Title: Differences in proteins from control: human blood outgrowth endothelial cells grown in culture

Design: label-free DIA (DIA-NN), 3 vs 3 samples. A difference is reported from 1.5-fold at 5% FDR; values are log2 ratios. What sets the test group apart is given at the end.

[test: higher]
Gene	Description	Log2 ratio	q
GBP4	Guanylate-binding protein 4	+5.5	2e-05
GBP7/GBP4	Guanylate-binding protein 7	+5.3	0.001
BST2	Bone marrow stromal antigen 2	+5.2	0.0002
IFIT3	Interferon-induced protein with tetratricopeptide repeats 3	+5.0	0.001
GBP6/GBP4	Guanylate-binding protein 6	+4.9	0.002
GBP1	Guanylate-binding protein 1	+4.9	0.0002
APOL3	Apolipoprotein L3	+4.5	0.002
CTSS	Cathepsin S	+3.6	0.04
GBP2	Guanylate-binding protein 2	+3.4	6e-05
PSMB10	Proteasome subunit beta type-10	+3.3	0.0004
USP18	Ubl carboxyl-terminal hydrolase 18	+3.3	0.01
PSMB9	Proteasome subunit beta type-9	+3.3	0.007
ISG20	Interferon-stimulated gene 20 kDa protein	+3.2	0.04
PARP14	Protein mono-ADP-ribosyltransferase PARP14	+2.9	0.0002
IFIH1	Interferon-induced helicase C domain-containing protein 1	+2.8	0.02
SP110	Sp110 nuclear body protein	+2.8	0.002
TAP1	Antigen peptide transporter 1	+2.8	0.01
IL15RA	Interleukin-15 receptor subunit alpha	+2.8	0.04
HLA-B	HLA class I histocompatibility antigen, B alpha chain	+2.6	0.02
IFI35	Interferon-induced 35 kDa protein	+2.6	0.003
DTX3L	E3 ubiquitin-protein ligase DTX3L	+2.6	0.001
APOL2	Apolipoprotein L2	+2.6	0.01
PARP9	Protein mono-ADP-ribosyltransferase PARP9	+2.5	0.001
STAT1	Signal transducer and activator of transcription 1-alpha/beta	+2.4	0.002
TRAFD1	TRAF-type zinc finger domain-containing protein 1	+2.4	0.001
TAP2	Antigen peptide transporter 2	+2.4	0.01
SAMD9L	Sterile alpha motif domain-containing protein 9-like	+2.4	0.003
RNF213	E3 ubiquitin-protein ligase RNF213	+2.3	0.007
STAT2	Signal transducer and activator of transcription 2	+2.3	0.003
UBE2L6	Ubiquitin/ISG15-conjugating enzyme E2 L6	+2.3	0.003
NMI	N-myc-interactor	+2.2	0.01
CASP1	Caspase-1	+2.1	0.001
WARS1	Tryptophan--tRNA ligase, cytoplasmic	+2.1	0.007
DDX60	Probable ATP-dependent RNA helicase DDX60	+2.0	0.003
CSF1	Macrophage colony-stimulating factor 1	+2.0	0.008
BTN3A3	Butyrophilin subfamily 3 member A3	+1.9	0.01
BACH1	Transcription regulator protein BACH1	+1.9	0.03
LAP3	Cytosol aminopeptidase	+1.9	0.02
VRK2	Serine/threonine-protein kinase VRK2	+1.9	0.008
TNFAIP2	Tumor necrosis factor alpha-induced protein 2	+1.8	0.003
IFIT5	Interferon-induced protein with tetratricopeptide repeats 5	+1.8	0.004
HLA-E	HLA class I histocompatibility antigen, alpha chain E	+1.7	0.003
CFH	Complement factor H	+1.7	0.01
NUB1	NEDD8 ultimate buster 1	+1.7	0.03
RIPK2	Receptor-interacting serine/threonine-protein kinase 2	+1.6	0.05
B2M	Beta-2-microglobulin	+1.6	0.01
IFITM1/IFITM3/IFITM2	Interferon-induced transmembrane protein 1	+1.5	0.05
PLEKHF1	Pleckstrin homology domain-containing family F member 1	+1.4	0.02
MET	Hepatocyte growth factor receptor	+1.4	0.03
IFITM3	Interferon-induced transmembrane protein 3	+1.4	0.05
RNF114	E3 ubiquitin-protein ligase RNF114	+1.3	0.01
SLFN5	Schlafen family member 5	+1.2	0.02
TRIM21	E3 ubiquitin-protein ligase TRIM21	+1.2	0.007
PLSCR1	Phospholipid scramblase 1	+1.2	0.05
SP100	Nuclear autoantigen Sp-100	+1.2	0.01
HLA-A	HLA class I histocompatibility antigen, A alpha chain	+1.2	0.01
CDC42EP4	Cdc42 effector protein 4	+1.1	0.04
BAZ1A	Bromodomain adjacent to zinc finger domain protein 1A	+1.0	0.02
PSMB8	Proteasome subunit beta type-8	+0.9	0.05
BMPR2	Bone morphogenetic protein receptor type-2	+0.8	0.04

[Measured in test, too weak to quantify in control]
Symbol	Protein	Replicates detected
CXCL10	C-X-C motif chemokine 10	3/3
GBP5	Guanylate-binding protein 5	3/3
HLA-DRA	HLA class II histocompatibility antigen, DR alpha chain	3/3
HLA-DPA1	HLA class II histocompatibility antigen, DP alpha 1 chain	3/3
IL18BP	Interleukin-18-binding protein	3/3
EPSTI1	Epithelial-stromal interaction protein 1	3/3
HLA-DMB	HLA class II histocompatibility antigen, DM beta chain	3/3
IL31RA	Interleukin-31 receptor subunit alpha	3/3
XAF1	XIAP-associated factor 1	3/3
HLA-DOA	HLA class II histocompatibility antigen, DO alpha chain	3/3
HLA-DQB1	HLA class II histocompatibility antigen, DQ beta 1 chain	3/3
CIITA	MHC class II transactivator	3/3
C1S	Complement C1s subcomponent	3/3

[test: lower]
Gene	Description	Log2 ratio	q
TNFRSF10D	Tumor necrosis factor receptor superfamily member 10D	-3.2	0.01

What differed: interferon gamma vs untreated. Blood outgrowth endothelial cells are expanded in culture from progenitors circulating in adult peripheral blood and are often used as a patient-derived endothelial model. Here they were either left untreated or stimulated with interferon-gamma. This cytokine activates STAT1 and, through the transactivator CIITA, can switch on MHC class II genes in endothelial cells.

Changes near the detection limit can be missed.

Besides the guanylate-binding proteins and the class I antigen-processing machinery, CIITA and several MHC class II chains (HLA-DRA, HLA-DPA1, HLA-DMB, HLA-DOA) are detected only after interferon treatment. This fits endothelial cells acquiring antigen-presenting features. The decoy TRAIL receptor TNFRSF10D drops strongly.